## Arabidopsis thaliana Probable protein phosphatase 2C 62 (At4g33500) [Q93V88]

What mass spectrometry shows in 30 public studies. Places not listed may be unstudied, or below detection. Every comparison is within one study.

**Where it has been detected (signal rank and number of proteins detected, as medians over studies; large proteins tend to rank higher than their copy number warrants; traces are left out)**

- leaf; no. 1100 of 3000 (7 studies, 920 to 1300)
- rosette; no. 1900 of 3800 (3 studies, 1700 to 3000)
- seedling; no. 2800 of 5400 (9 studies, middle half 2000 to 3000)
- leaf epidermis; no. 2300 of 3700 (1 study)
- shoot; no. 2800 of 5200 (4 studies, 2400 to 3200)
- whole plant; no. 3200 of 5600 (4 studies, 2000 to 5800)
- seed; no. 5300 of 7800 (1 study)

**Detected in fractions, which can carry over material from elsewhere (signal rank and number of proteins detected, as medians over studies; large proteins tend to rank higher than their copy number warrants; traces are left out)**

- leaf, chloroplasts; no. 250 of 1400 (1 study)

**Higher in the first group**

- Arabidopsis thaliana Col-0 plants; carbon starvation vs control with carbon: quantified only in carbon starvation (n=4)

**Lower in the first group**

- leaves of 28-day-old Arabidopsis thaliana plants; pNHP2 line vs wild type: 1.5× (n=3)
- seedlings of Arabidopsis thaliana Col-0; gun1-101 clpc1 double mutant (20 days) vs wild type (11 days): 3.1× (n=3)
- shoots of 14-day-old Arabidopsis thaliana seedlings grown on MS Gelzan plates; proUBQ10::sfGFP-MfnG (OMY-producing) vs wild type: 1.9× (n=3)
- Arabidopsis thaliana plants; carbon starvation vs control with carbon, in atg5 knockout: 2.1× (n=4)
- Arabidopsis thaliana plants; carbon starvation vs control with carbon, in atg7 knockout: 3.1× (n=4)
- Arabidopsis thaliana plants; nitrogen starvation vs control with nitrogen, in atg7 knockout: 1.9× (n=4)
- Arabidopsis thaliana plants; carbon starvation vs control with carbon, in atg8 nine-gene mutant: 1.8× (n=4)